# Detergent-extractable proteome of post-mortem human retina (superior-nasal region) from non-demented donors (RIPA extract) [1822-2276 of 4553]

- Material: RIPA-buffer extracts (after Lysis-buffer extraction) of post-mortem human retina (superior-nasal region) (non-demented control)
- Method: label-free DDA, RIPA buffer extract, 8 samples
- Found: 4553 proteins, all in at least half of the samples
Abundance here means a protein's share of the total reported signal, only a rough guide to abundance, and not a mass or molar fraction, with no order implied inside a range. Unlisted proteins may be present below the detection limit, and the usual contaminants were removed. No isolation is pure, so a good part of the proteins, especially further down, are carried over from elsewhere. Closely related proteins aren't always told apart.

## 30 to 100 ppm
ABI3BP; ACBD5; ACOX1; ACYP1; AGT; AK3; ALCAM; ANK3; ANXA11; APCS; APOD; APRT.
ARHGEF2; ARL8B; ARPC4; ARPC5L; ASL; ASPA; ATAD1; AUH; BCLAF1; BPGM; BTBD8; BZW2.
C5; CA5B; CAB39; CALCOCO1; CAMSAP3; CAPZA1; CARMIL2; CCDC47; CD151; CD200; CD46; CD55.
CDV3; CHCHD6; CHMP2A; CLUL1; CNPY3; CNRIP1; COL18A1; COLEC12; COPS5; COPS6; CPD; CPE.
CRTAC1; CXADR; CYBRD1; CZIB; DCUN1D1; DDX3X; DERA; DHRS7B; DNAJA1; DNAJA4; DNAJB1; DNAJC19.
DNAJC3; DNAJC9; DUT; DYNC1I1; EBP; EDF1; EEF1A2; EIF2S1; EIF3J; ENDOD1; ENO3; ENSA.
FAF2; FAIM; FAM136A; FHIT; FSCN2; GABRA1; GALNS; GDE1; GGT7; GMPPB; GNG10; GNG4.
GNS; GOLGA3; GOLGA8N; GOSR2; GPHN; GPNMB; GPR158; GPR37; GPRIN3; H3-7; HAPLN1; HCCS.
HLA-DRA; HMGCS1; HMGN3; HNMT; HOMER1; HRAS; HSP90AA5P; HSPB8; IDI1; IGHM; ISCA2; ISYNA1.
ITFG1; ITGA1; ITGA3; IVD; JAGN1; KBTBD11; KCTD12; KIF21A; LACTB2; LAMC1; LCP1; LRRC59.
LSM3; LSM6; LSM7; LYN; LYPLA1; MAP1S; MEAK7; MMAB; MMGT1; MPDU1; MRPL12; MRPL13.
MT1F; MT1X; NCKAP1; NCS1; NDUFAF6; NEBL; NEK9; NHERF2; NID1; NME2; NOL3; NPTXR.
NT5C2; NUDCD3; OCIAD2; ORM2; PACS1; PANK4; PCBP3; PCDH1; PDCD10; PDYN; PECAM1; PEF1.
PGM2L1; PHAX; PHF5A; PHYKPL; PICALM; PIN1; PIP4P1; PIR; PLIN4; PPID; PPIH; PPP1R2.
PPP1R3F; PPP4C; PRPS2; PSMB8; PTGFRN; PYM1; RAB24; RAB35; RAB4A; RAB5B; RAE1; RBBP4.
RBMXL1; RHOT1; RMDN3; RPA3; RPL23A; RPL27; RPL3; RPS13; RPS27; RRH; RTCA; S100A16.
SAA4; SCARB1; SCO1; SEC13; SEC16A; SEC61A1; SEL1L; SF3A3; SH3GLB2; SHISA4; SIGMAR1; SIPA1L1.
SLC22A8; SLC25A20; SLC2A3; SLC44A1; SLC4A10; SLC4A4; SLC6A6; SLC7A14; SMC3; SMIM20; SNRNP70; SNRPA1.
SORCS2; SORT1; SRA1; SRP54; SRSF10; SRSF3; STS; STT3B; STXBP3; SUB1; SUGT1; SYAP1.
SYN2; SYNJ2BP; SYNPO; TGOLN2; TIMM10; TIMM10B; TIMM13; TM7SF2; TM9SF2; TMED5; TMEM167A; TMEM65.
TMX2; TRIM2; TUBA8; TXN2; TXNDC12; TYRP1; UBAP2L; UBE2H; UBE2I; UBE2M; UBE2V2; UBQLN1.
UBQLN2; UBXN4; UFC1; UFM1; UQCC2; USE1; USP5; USP7; VASN; VBP1; VPS26B; VPS28.
VPS45; WDR12; XPOT; YBX1; YKT6; ZC2HC1A.

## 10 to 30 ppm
ABCB7; ABHD10; ACAD8; ADPRS; ADRM1; AGPAT1; AGRN; AKR1C2; AKT1S1; ANK1; ANKRD46; APOC2; APOL2; APOOL; ARCN1; ARFIP1.
ARHGDIB; ATL3; BACC1; BAIAP2; BCKDHA; BCL2L1; BLVRA; BOLA2; BTD; BTF3L4; C18orf32; CCAR1; CCAR2; CEP170; CFH; CFI.
CHGB; CHST14; CKAP5; CKMT2; CLTRN; CMBL; COBLL1; COL1A1; COPS2; COPS7A; COX20; CPQ; CPSF6; CRB2; CSDE1; CYFIP1.
DERL1; DLGAP4; DMTN; ECHDC1; EIF1; EIF3CL; EIF4E; EIF4G2; ELMOD2; EMC3; EML3; ENAH; ENPP2; ENPP4; ENTPD2; EPPK1.
EPS15; EXOG; FAH; FAM114A2; FAM174A; FAM210A; FAM241B; FLYWCH2; FTO; GAS7; GFRA2; GLIPR2; GLRX5; GNAT2; GOLM2; GPC1.
GPD1; GPS1; GPX3; GSTM1; HARS1; HMGN4; HOOK3; HSD17B2; HUWE1; ICAM5; IER3IP1; IGF2R; LAMTOR5; LEMD2; LIMCH1; LNPEP.
LRG1; LRP2; LSR; MAN2C1; MANF; MAP2K1; MAP7; MARCHF5; MESD; MFF; MFRP; MRPL43; MYL12B; MYO5A; NANS; NASP.
NEU1; NUDT3; NUP58; PAM16; PDLIM3; PHF24; PI4K2A; PLCD4; PLD3; PLP2; PLXDC2; PLXNA1; PLXNB1; POLR2E; PPAT; PPIL3.
PPP1CB; PPP1R14A; PPP1R1B; PREPL; PRR36; PRRC2C; PRX; PTPRN2; PUDP; QARS1; RALB; RBM3; RCN2; RPA1; RPH3A; RPL13.
RPL15; RPL31; RPRD1B; RPS16; S100A10; SAA1; SEC24C; SEPTIN11; SGIP1; SHISA6; SLC25A1; SLIRP; SMAP; SNAPIN; SNRPB2; SNRPE.
SNX3; SORL1; STAU1; STXBP5; SUMF2; SUMO3; SURF4; TIPRL; TMEM14C; TMEM256; TMPPE; TRIM25; TRIM26; TSC22D1; TSR2; UBXN7.
UFD1; UGDH; UPF1; VGF; WASF3; WBP2; WIPF3; ZNF428; ZSCAN18.